## Elongation of very long chain fatty acids protein 1 (Elovl1), Rattus norvegicus

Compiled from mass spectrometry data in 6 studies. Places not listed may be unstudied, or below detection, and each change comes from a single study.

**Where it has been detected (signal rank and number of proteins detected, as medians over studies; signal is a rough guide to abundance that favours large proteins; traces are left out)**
cultured neuronal cells: no. 1900 of 6300 (1 study)
INS-1 cells: no. 3300 of 5000 (1 study)
INS-1E cells: no. 5300 of 10000 (1 study)

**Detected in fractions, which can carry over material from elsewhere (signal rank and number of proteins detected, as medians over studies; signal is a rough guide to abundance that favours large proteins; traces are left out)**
INS-1E cells, membranes: no. 2600 of 9300 (1 study)

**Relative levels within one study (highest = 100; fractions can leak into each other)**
fractions of INS-1E cells: membranes 100, whole 34, nucleus 11

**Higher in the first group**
angiotumoroids of primary rat breast tumor cells co-cultured with adipose-derived microvascular fragments in low-attachment culture vs spheroids of primary rat breast tumor cells grown in low-attachment culture; angiotumoroid (tumor cells plus microvascular fragments) vs tumor cell spheroid: 1.9x (n=4)
angiotumoroids of primary rat breast tumor cells co-cultured with adipose-derived microvascular fragments in low-attachment culture vs spheroids of rat adipose-derived microvascular fragments grown in low-attachment culture; angiotumoroid (tumor cells plus microvascular fragments) vs microvascular fragment spheroid: 1.7x (n=4)
hippocampus of 8.5-month-old male rats; NHE6 knockout vs wild type: 1.3x (n=7)

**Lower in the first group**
membrane-enriched fraction of rat L6 myoblast cell line differentiated into myotubes; 3 days of differentiation vs undifferentiated myoblasts: 1.6x (n=3)
membrane-enriched fraction of rat L6 myoblast cell line differentiated into myotubes; 7-day myotubes vs undifferentiated myoblasts: 2.6x (n=3)

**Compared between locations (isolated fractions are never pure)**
Rattus norvegicus INS-1E cells; membrane fraction vs total lysate: 2.4x higher (n=3)